Title: Drosophila melanogaster i207 (FI20216p1) [Q9W550]

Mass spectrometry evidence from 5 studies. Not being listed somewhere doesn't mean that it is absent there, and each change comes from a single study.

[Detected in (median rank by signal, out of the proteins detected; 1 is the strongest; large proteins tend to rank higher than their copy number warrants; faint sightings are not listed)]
S2R+ cells; no. 2300 of 4200 (1 study)
prepupa; no. 3600 of 6900 (1 study)

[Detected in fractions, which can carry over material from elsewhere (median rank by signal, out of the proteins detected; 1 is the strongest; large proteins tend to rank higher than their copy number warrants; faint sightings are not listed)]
Kc167 cells, nucleus; no. 890 of 3600 (1 study)
L2-4 cells, chromatin; no. 920 of 3400 (1 study)

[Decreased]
P. entomophila infection (6 h) vs uninfected, in dissected guts of adult male Drosophila melanogaster: 2.1-fold (n=5)
P. entomophila infection (16 h) vs uninfected, in dissected guts of adult male Drosophila melanogaster: 1.7-fold (n=5)
P. entomophila infection (16 h) vs uninfected, in dissected guts of adult female Drosophila melanogaster: 2.7-fold (n=5)